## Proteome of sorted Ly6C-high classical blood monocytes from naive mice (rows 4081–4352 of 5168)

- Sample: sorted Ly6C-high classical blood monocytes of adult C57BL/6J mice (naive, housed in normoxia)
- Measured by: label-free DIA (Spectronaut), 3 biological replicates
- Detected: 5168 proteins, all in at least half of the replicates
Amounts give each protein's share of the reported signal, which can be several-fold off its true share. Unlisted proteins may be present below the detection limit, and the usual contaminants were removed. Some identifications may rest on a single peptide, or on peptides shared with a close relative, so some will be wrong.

| Rank | Symbol | Protein name | Abundance (ppm) |
| --- | --- | --- | --- |
| 4081 | Yju2 | Splicing factor YJU2 | 7.1 |
| 4082 | Nin | Ninein | 7.1 |
| 4083 | Rabgef1 | Rab5 GDP/GTP exchange factor | 7.1 |
| 4084 | Fam234a | Protein FAM234A | 7.1 |
| 4085 | Ino80 | Chromatin-remodeling ATPase INO80 | 7.1 |
| 4086 | Supv3l1 | ATP-dependent RNA helicase SUPV3L1, mitochondrial | 7.1 |
| 4087 | Eef1akmt1 | EEF1A lysine methyltransferase 1 | 7.1 |
| 4088 | Adgre4 | Adhesion G protein-coupled receptor E4 | 7.1 |
| 4089 | Hspbap1 | HSPB1-associated protein 1 | 7.1 |
| 4090 | Gnl1 | Guanine nucleotide-binding protein-like 1 | 7.1 |
| 4091 | Rufy3 | Protein RUFY3 | 7 |
| 4092 | Tbc1d22a | TBC1 domain family member 22A | 7 |
| 4093 | Tent4b | Terminal nucleotidyltransferase 4B | 7 |
| 4094 | Gmeb2 | Glucocorticoid modulatory element-binding protein 2 | 7 |
| 4095 | Dnph1 | 5-hydroxymethyl-dUMP N-hydrolase | 7 |
| 4096 | Abcf3 | ATP-binding cassette sub-family F member 3 | 7 |
| 4097 | Ly9 | T-lymphocyte surface antigen Ly-9 | 7 |
| 4098 | Ppip5k2 | Inositol hexakisphosphate and diphosphoinositol-pentakisphosphate kinase 2 | 7 |
| 4099 | Hectd1 | E3 ubiquitin-protein ligase HECTD1 | 7 |
| 4100 | Mfn1 | Mitofusin-1 | 7 |
| 4101 | Psmg3 | Proteasome assembly chaperone 3 | 7 |
| 4102 | Gnpnat1 | Glucosamine 6-phosphate N-acetyltransferase | 7 |
| 4103 | Matk | Megakaryocyte-associated tyrosine-protein kinase | 7 |
| 4104 | Nhlrc2 | NHL repeat-containing protein 2 | 7 |
| 4105 | Mthfd2 | Bifunctional methylenetetrahydrofolate dehydrogenase/cyclohydrolase, mitochondrial | 7 |
| 4106 | Kalrn | Kalirin | 7 |
| 4107 | Got1 | Aspartate aminotransferase, cytoplasmic | 7 |
| 4108 | Ints6l | Integrator complex subunit 6-like | 7 |
| 4109 | Tsen34 | tRNA-splicing endonuclease subunit Sen34 | 6.9 |
| 4110 | Dcakd | Dephospho-CoA kinase domain-containing protein | 6.9 |
| 4111 | Rpp25l | Ribonuclease P protein subunit p25-like protein | 6.9 |
| 4112 | Mrpl1 | Large ribosomal subunit protein uL1m | 6.9 |
| 4113 | Ubr5 | E3 ubiquitin-protein ligase UBR5 | 6.9 |
| 4114 | Pik3r2 | Phosphatidylinositol 3-kinase regulatory subunit beta | 6.9 |
| 4115 | Senp7 | Sentrin-specific protease 7 | 6.9 |
| 4116 | Mmgt1 | ER membrane protein complex subunit 5 | 6.9 |
| 4117 | Ascc1 | Activating signal cointegrator 1 complex subunit 1 | 6.9 |
| 4118 | Elp2 | Elongator complex protein 2 | 6.9 |
| 4119 | Nsa2 | Ribosome biogenesis protein NSA2 homolog | 6.9 |
| 4120 | Gramd4 | GRAM domain-containing protein 4 | 6.9 |
| 4121 | Fiz1 | Flt3-interacting zinc finger protein 1 | 6.9 |
| 4122 | Pigt | GPI-anchor transamidase component PIGT | 6.9 |
| 4123 | Wdr81 | WD repeat-containing protein 81 | 6.9 |
| 4124 | Msrb1 | Methionine-R-sulfoxide reductase B1 | 6.8 |
| 4125 | Lpgat1 | Acyl-CoA:lysophosphatidylglycerol acyltransferase 1 | 6.8 |
| 4126 | Clec2d | C-type lectin domain family 2 member D | 6.8 |
| 4127 | Ubxn6 | UBX domain-containing protein 6 | 6.8 |
| 4128 | Clu | Clusterin | 6.8 |
| 4129 | Gcdh | Glutaryl-CoA dehydrogenase, mitochondrial | 6.8 |
| 4130 | Eif1ax | Eukaryotic translation initiation factor 1A, X-chromosomal | 6.8 |
| 4131 | Phf14 | PHD finger protein 14 | 6.8 |
| 4132 | Carnmt1 | Carnosine N-methyltransferase | 6.8 |
| 4133 | Ube4b | Ubiquitin conjugation factor E4 B | 6.8 |
| 4134 | Plcb2 | 1-phosphatidylinositol 4,5-bisphosphate phosphodiesterase beta-2 | 6.8 |
| 4135 | Tgfb1i1 | Transforming growth factor beta-1-induced transcript 1 protein | 6.8 |
| 4136 | Med8 | Mediator of RNA polymerase II transcription subunit 8 | 6.8 |
| 4137 | Ehmt2 | Histone-lysine N-methyltransferase EHMT2 | 6.8 |
| 4138 | Abhd14b | Putative protein-lysine deacylase ABHD14B | 6.8 |
| 4139 | Slc49a4 | Solute carrier family 49 member 4 | 6.7 |
| 4140 | Xiap | E3 ubiquitin-protein ligase XIAP | 6.7 |
| 4141 | Arih2 | E3 ubiquitin-protein ligase ARIH2 | 6.7 |
| 4142 | Psme4 | Proteasome activator complex subunit 4 | 6.7 |
| 4143 | Paxip1 | PAX-interacting protein 1 | 6.7 |
| 4144 | Minpp1 | Multiple inositol polyphosphate phosphatase 1 | 6.7 |
| 4145 | Fadd | FAS-associated death domain protein | 6.7 |
| 4146 | Prps2 | Ribose-phosphate pyrophosphokinase 2 | 6.7 |
| 4147 | Txnrd2 | Thioredoxin reductase 2, mitochondrial | 6.7 |
| 4148 | Lars2 | Probable leucine--tRNA ligase, mitochondrial | 6.7 |
| 4149 | Tes | Testin | 6.7 |
| 4150 | Setdb1 | Histone-lysine N-methyltransferase SETDB1 | 6.7 |
| 4151 | Mpig6b | Megakaryocyte and platelet inhibitory receptor G6b | 6.7 |
| 4152 | Map4k4 | Mitogen-activated protein kinase kinase kinase kinase 4 | 6.7 |
| 4153 | Ddx56 | Probable ATP-dependent RNA helicase DDX56 | 6.7 |
| 4154 | Tma7 | Translation machinery-associated protein 7 | 6.6 |
| 4155 | Tprkb | EKC/KEOPS complex subunit Tprkb | 6.6 |
| 4156 | Clybl | Citramalyl-CoA lyase, mitochondrial | 6.6 |
| 4157 | Mlycd | Malonyl-CoA decarboxylase, mitochondrial | 6.6 |
| 4158 | Brms1 | Breast cancer metastasis-suppressor 1 homolog | 6.6 |
| 4159 | Pip4k2b | Phosphatidylinositol 5-phosphate 4-kinase type-2 beta | 6.6 |
| 4160 | Vps13a | Intermembrane lipid transfer protein VPS13A | 6.6 |
| 4161 | Camk2g | Calcium/calmodulin-dependent protein kinase type II subunit gamma | 6.6 |
| 4162 | Tmem106a | Transmembrane protein 106A | 6.6 |
| 4163 | Ubl7 | Ubiquitin-like protein 7 | 6.6 |
| 4164 | Tubgcp6 | Gamma-tubulin complex component 6 | 6.6 |
| 4165 | Angpt1 | Angiopoietin-1 | 6.6 |
| 4166 | Rsrc1 | Serine/Arginine-related protein 53 | 6.6 |
| 4167 | Prkch | Protein kinase C eta type | 6.6 |
| 4168 | Csf2rb | Cytokine receptor common subunit beta | 6.5 |
| 4169 | Nt5c3a | Cytosolic 5'-nucleotidase 3A | 6.5 |
| 4170 | Ghitm | Growth hormone-inducible transmembrane protein | 6.5 |
| 4171 | Anapc7 | Anaphase-promoting complex subunit 7 | 6.5 |
| 4172 | Klhdc4 | Kelch domain-containing protein 4 | 6.5 |
| 4173 | Smn1 | Survival motor neuron protein | 6.5 |
| 4174 | Rabgap1 | Rab GTPase-activating protein 1 | 6.5 |
| 4175 | Med13 | Mediator of RNA polymerase II transcription subunit 13 | 6.5 |
| 4176 | Ccnt1 | Cyclin-T1 | 6.5 |
| 4177 | Pih1d1 | PIH1 domain-containing protein 1 | 6.5 |
| 4178 | Ctnna1 | Catenin alpha-1 | 6.5 |
| 4179 | Foxp1 | Forkhead box protein P1 | 6.5 |
| 4180 | Med20 | Mediator of RNA polymerase II transcription subunit 20 | 6.5 |
| 4181 | C5ar1 | C5a anaphylatoxin chemotactic receptor 1 | 6.5 |
| 4182 | Add2 | Beta-adducin | 6.5 |
| 4183 | Mrpl48 | Large ribosomal subunit protein mL48 | 6.5 |
| 4184 | Ppp3r1 | Calcineurin subunit B type 1 | 6.5 |
| 4185 | Ltbp1 | Latent-transforming growth factor beta-binding protein 1 | 6.5 |
| 4186 | Ppp2r5e | Serine/threonine-protein phosphatase 2A 56 kDa regulatory subunit epsilon isoform | 6.5 |
| 4187 | Mrps6 | Small ribosomal subunit protein bS6m | 6.4 |
| 4188 | Ilvbl | 2-hydroxyacyl-CoA lyase 2 | 6.4 |
| 4189 | Idi1 | Isopentenyl-diphosphate Delta-isomerase 1 | 6.4 |
| 4190 | Qrsl1 | Glutamyl-tRNA(Gln) amidotransferase subunit A, mitochondrial | 6.4 |
| 4191 | Bcap29 | B-cell receptor-associated protein 29 | 6.4 |
| 4192 | Nfatc2ip | NFATC2-interacting protein | 6.4 |
| 4193 | Med1 | Mediator of RNA polymerase II transcription subunit 1 | 6.4 |
| 4194 | Ear2/Ear1 | Eosinophil cationic protein 2 | 6.4 |
| 4195 | Ercc4 | DNA repair endonuclease XPF | 6.4 |
| 4196 | Rrp15 | RRP15-like protein | 6.4 |
| 4197 | Polr1g | DNA-directed RNA polymerase I subunit RPA34 | 6.4 |
| 4198 | Acd | Adrenocortical dysplasia protein | 6.4 |
| 4199 | Slc30a5 | Proton-coupled zinc antiporter SLC30A5 | 6.4 |
| 4200 | Slc38a10 | Solute carrier family 38 member 10 | 6.4 |
| 4201 | Wwp2 | NEDD4-like E3 ubiquitin-protein ligase WWP2 | 6.4 |
| 4202 | Dctpp1 | dCTP pyrophosphatase 1 | 6.4 |
| 4203 | Itga2 | Integrin alpha-2 | 6.4 |
| 4204 | Foxred2 | FAD-dependent oxidoreductase domain-containing protein 2 | 6.4 |
| 4205 | Nckipsd | NCK-interacting protein with SH3 domain | 6.4 |
| 4206 | Casp9 | Caspase-9 | 6.4 |
| 4207 | Spen | Msx2-interacting protein | 6.3 |
| 4208 | Mrps17 | Small ribosomal subunit protein uS17m | 6.3 |
| 4209 | Plxdc1 | Plexin domain-containing protein 1 | 6.3 |
| 4210 | Ccny | Cyclin-Y | 6.3 |
| 4211 | Rint1 | RAD50-interacting protein 1 | 6.3 |
| 4212 | Sumf2 | Inactive C-alpha-formylglycine-generating enzyme 2 | 6.3 |
| 4213 | Gcsh | Glycine cleavage system H protein, mitochondrial | 6.3 |
| 4214 | Khnyn | Protein KHNYN | 6.3 |
| 4215 | Sumf1 | Formylglycine-generating enzyme | 6.3 |
| 4216 | Cutc | Copper homeostasis protein cutC homolog | 6.3 |
| 4217 | Mios | GATOR2 complex protein MIOS | 6.3 |
| 4218 | Bloc1s3 | Biogenesis of lysosome-related organelles complex 1 subunit 3 | 6.3 |
| 4219 | Cib1 | Calcium and integrin-binding protein 1 | 6.3 |
| 4220 | Psmg4 | Proteasome assembly chaperone 4 | 6.3 |
| 4221 | Wdr45 | WD repeat domain phosphoinositide-interacting protein 4 | 6.3 |
| 4222 | Ccdc85c | Coiled-coil domain-containing protein 85C | 6.3 |
| 4223 | Pan2 | PAN2-PAN3 deadenylation complex catalytic subunit Pan2 | 6.3 |
| 4224 | Usp48 | Ubiquitin carboxyl-terminal hydrolase 48 | 6.3 |
| 4225 | Scoc | Short coiled-coil protein | 6.3 |
| 4226 | Ddx24 | ATP-dependent RNA helicase DDX24 | 6.3 |
| 4227 | Unc45a | Protein unc-45 homolog A | 6.3 |
| 4228 | Jagn1 | Protein jagunal homolog 1 | 6.2 |
| 4229 | Gabarap | Gamma-aminobutyric acid receptor-associated protein | 6.2 |
| 4230 | Chid1 | Chitinase domain-containing protein 1 | 6.2 |
| 4231 | Tcp11l2 | T-complex protein 11-like protein 2 | 6.2 |
| 4232 | Mrpl19 | Large ribosomal subunit protein bL19m | 6.2 |
| 4233 | Parp4 | Protein mono-ADP-ribosyltransferase PARP4 | 6.2 |
| 4234 | Mcee | Methylmalonyl-CoA epimerase, mitochondrial | 6.2 |
| 4235 | Oxsm | 3-oxoacyl-[acyl-carrier-protein] synthase, mitochondrial | 6.2 |
| 4236 | Nit1 | Deaminated glutathione amidase | 6.2 |
| 4237 | Naa30 | N-alpha-acetyltransferase 30 | 6.2 |
| 4238 | Adgrl2 | Adhesion G protein-coupled receptor L2 | 6.2 |
| 4239 | Mvd | Diphosphomevalonate decarboxylase | 6.2 |
| 4240 | Ferry3 | FERRY endosomal RAB5 effector complex subunit 3 | 6.2 |
| 4241 | Rwdd1 | RWD domain-containing protein 1 | 6.2 |
| 4242 | Sec24a | Protein transport protein Sec24A | 6.2 |
| 4243 | Hps6 | BLOC-2 complex member HPS6 | 6.2 |
| 4244 | Abca9 | ATP-binding cassette sub-family A member 9 | 6.2 |
| 4245 | Utp20 | Small subunit processome component 20 homolog | 6.2 |
| 4246 | Pid1 | PTB-containing, cubilin and LRP1-interacting protein | 6.2 |
| 4247 | Washc3 | WASH complex subunit 3 | 6.2 |
| 4248 | Mindy1 | Ubiquitin carboxyl-terminal hydrolase MINDY-1 | 6.2 |
| 4249 | Pptc7 | Protein phosphatase PTC7 homolog | 6.1 |
| 4250 | Tbpl1 | TATA box-binding protein-like 1 | 6.1 |
| 4251 | Mrpl2 | Large ribosomal subunit protein uL2m | 6.1 |
| 4252 | Mfsd6 | Major facilitator superfamily domain-containing protein 6 | 6.1 |
| 4253 | Atg5 | Autophagy protein 5 | 6.1 |
| 4254 | Ppm1f | Protein phosphatase 1F | 6.1 |
| 4255 | Taf1 | Transcription initiation factor TFIID subunit 1 | 6.1 |
| 4256 | Bltp3b | Bridge-like lipid transfer protein family member 3B | 6.1 |
| 4257 | Aacs | Acetoacetyl-CoA synthetase | 6.1 |
| 4258 | Iba57 | Iron-sulfur cluster assembly factor IBA57, mitochondrial | 6.1 |
| 4259 | Prkx | cAMP-dependent protein kinase catalytic subunit PRKX | 6.1 |
| 4260 | Chchd6 | MICOS complex subunit Mic25 | 6.1 |
| 4261 | Klhl9 | Kelch-like protein 9 | 6.1 |
| 4262 | Tbce | Tubulin-specific chaperone E | 6.1 |
| 4263 | Mrps31 | Small ribosomal subunit protein mS31 | 6 |
| 4264 | Kat8 | Histone acetyltransferase KAT8 | 6 |
| 4265 | Med9 | Mediator of RNA polymerase II transcription subunit 9 | 6 |
| 4266 | Tf | Serotransferrin | 6 |
| 4267 | Gstz1 | Maleylacetoacetate isomerase | 6 |
| 4268 | Fto | Alpha-ketoglutarate-dependent dioxygenase FTO | 6 |
| 4269 | Pdlim2 | PDZ and LIM domain protein 2 | 6 |
| 4270 | Arnt | Aryl hydrocarbon receptor nuclear translocator | 6 |
| 4271 | Hmbs | Porphobilinogen deaminase | 6 |
| 4272 | Cdyl | Chromodomain Y-like protein | 6 |
| 4273 | Llgl1 | Lethal(2) giant larvae protein homolog 1 | 6 |
| 4274 | Fndc3a | Fibronectin type-III domain-containing protein 3A | 6 |
| 4275 | Iap | IgE-binding protein | 6 |
| 4276 | Kri1 | Protein KRI1 homolog | 6 |
| 4277 | Smtn | Smoothelin | 5.9 |
| 4278 | Cog3 | Conserved oligomeric Golgi complex subunit 3 | 5.9 |
| 4279 | Nop14 | Nucleolar protein 14 | 5.9 |
| 4280 | Arfgap3 | ADP-ribosylation factor GTPase-activating protein 3 | 5.9 |
| 4281 | Tmem209 | Transmembrane protein 209 | 5.9 |
| 4282 | B3glct | Beta-1,3-glucosyltransferase | 5.9 |
| 4283 | Myo6 | Unconventional myosin-VI | 5.9 |
| 4284 | Relch | RAB11-binding protein RELCH | 5.9 |
| 4285 | Znf622 | Cytoplasmic 60S subunit biogenesis factor ZNF622 | 5.9 |
| 4286 | Mcub | Calcium uniporter regulatory subunit MCUb, mitochondrial | 5.9 |
| 4287 | Clec12a | C-type lectin domain family 12 member A | 5.9 |
| 4288 | Ttc38 | Tetratricopeptide repeat protein 38 | 5.9 |
| 4289 | Sirt1 | NAD-dependent protein deacetylase sirtuin-1 | 5.9 |
| 4290 | Mmtag2 | Multiple myeloma tumor-associated protein 2 homolog | 5.9 |
| 4291 | Coq3 | Ubiquinone biosynthesis O-methyltransferase, mitochondrial | 5.9 |
| 4292 | Casp2 | Caspase-2 | 5.9 |
| 4293 | Med11 | Mediator of RNA polymerase II transcription subunit 11 | 5.8 |
| 4294 | Htt | Huntingtin | 5.8 |
| 4295 | Rybp | RING1 and YY1-binding protein | 5.8 |
| 4296 | Nab1 | NGFI-A-binding protein 1 | 5.8 |
| 4297 | Fbxo6 | F-box only protein 6 | 5.8 |
| 4298 | Ubac1 | Ubiquitin-associated domain-containing protein 1 | 5.8 |
| 4299 | Nol6 | Nucleolar protein 6 | 5.8 |
| 4300 | Atxn2 | Ataxin-2 | 5.8 |
| 4301 | Vps41 | Vacuolar protein sorting-associated protein 41 homolog | 5.8 |
| 4302 | Ceacam1/Ceacam2 | Cell adhesion molecule CEACAM1 | 5.8 |
| 4303 | Ppp4r3b | Serine/threonine-protein phosphatase 4 regulatory subunit 3B | 5.8 |
| 4304 | Ubfd1 | Ubiquitin domain-containing protein UBFD1 | 5.8 |
| 4305 | Rflnb | Refilin-B | 5.7 |
| 4306 | Plg | Plasminogen | 5.7 |
| 4307 | Slc1a5 | Neutral amino acid transporter B(0) | 5.7 |
| 4308 | Phf10 | PHD finger protein 10 | 5.7 |
| 4309 | Fbxo3 | F-box only protein 3 | 5.7 |
| 4310 | Chm | Rab proteins geranylgeranyltransferase component A 1 | 5.7 |
| 4311 | Qtrt1 | Queuine tRNA-ribosyltransferase catalytic subunit 1 | 5.7 |
| 4312 | Med14 | Mediator of RNA polymerase II transcription subunit 14 | 5.7 |
| 4313 | Rrp7a | Ribosomal RNA-processing protein 7 homolog A | 5.7 |
| 4314 | Golph3l | Golgi phosphoprotein 3-like | 5.7 |
| 4315 | Vamp4 | Vesicle-associated membrane protein 4 | 5.7 |
| 4316 | Ldlr | Low-density lipoprotein receptor | 5.7 |
| 4317 | Spryd7 | SPRY domain-containing protein 7 | 5.7 |
| 4318 | Ddx55 | ATP-dependent RNA helicase DDX55 | 5.7 |
| 4319 | Bag5 | BAG family molecular chaperone regulator 5 | 5.6 |
| 4320 | Tasor | Protein TASOR | 5.6 |
| 4321 | Mnt | Max-binding protein MNT | 5.6 |
| 4322 | Eif4e2 | Eukaryotic translation initiation factor 4E type 2 | 5.6 |
| 4323 | Cog8 | Conserved oligomeric Golgi complex subunit 8 | 5.6 |
| 4324 | Golga4 | Golgin subfamily A member 4 | 5.6 |
| 4325 | Exosc1 | Exosome complex component CSL4 | 5.6 |
| 4326 | Pdzd8 | PDZ domain-containing protein 8 | 5.6 |
| 4327 | Pinx1 | PIN2/TERF1-interacting telomerase inhibitor 1 | 5.6 |
| 4328 | Brap | BRCA1-associated protein | 5.6 |
| 4329 | Fut11 | GDP-fucose protein O-fucosyltransferase 4 | 5.6 |
| 4330 | Mettl1 | tRNA (guanine-N(7)-)-methyltransferase | 5.6 |
| 4331 | Ktn1 | Kinectin | 5.6 |
| 4332 | Tsen54 | tRNA-splicing endonuclease subunit Sen54 | 5.6 |
| 4333 | Pcid2 | PCI domain-containing protein 2 | 5.5 |
| 4334 | Derpc | Decreased expression in renal and prostate cancer protein | 5.5 |
| 4335 | Rmnd5a | E3 ubiquitin-protein ligase RMND5A | 5.5 |
| 4336 | Itpr3 | Inositol 1,4,5-trisphosphate-gated calcium channel ITPR3 | 5.5 |
| 4337 | Cdc27 | Cell division cycle protein 27 homolog | 5.5 |
| 4338 | Stap1 | Signal-transducing adaptor protein 1 | 5.5 |
| 4339 | Utp15 | U3 small nucleolar RNA-associated protein 15 homolog | 5.5 |
| 4340 | Nrp1 | Neuropilin-1 | 5.5 |
| 4341 | Pea15 | Astrocytic phosphoprotein PEA-15 | 5.5 |
| 4342 | Slu7 | Pre-mRNA-splicing factor SLU7 | 5.5 |
| 4343 | Polr1e | DNA-directed RNA polymerase I subunit RPA49 | 5.5 |
| 4344 | Cactin | Splicing factor Cactin | 5.5 |
| 4345 | Nol7 | U3 small nucleolar RNA-associated protein NOL7 | 5.5 |
| 4346 | Arb2a | Cotranscriptional regulator ARB2A | 5.5 |
| 4347 | Peds1 | Plasmanylethanolamine desaturase 1 | 5.5 |
| 4348 | Rnf25 | E3 ubiquitin-protein ligase RNF25 | 5.4 |
| 4349 | Fbxl20 | F-box/LRR-repeat protein 20 | 5.4 |
| 4350 | Ireb2 | Iron-responsive element-binding protein 2 | 5.4 |
| 4351 | Abcg2 | Broad substrate specificity ATP-binding cassette transporter ABCG2 | 5.4 |
| 4352 | Taf13 | Transcription initiation factor TFIID subunit 13 | 5.4 |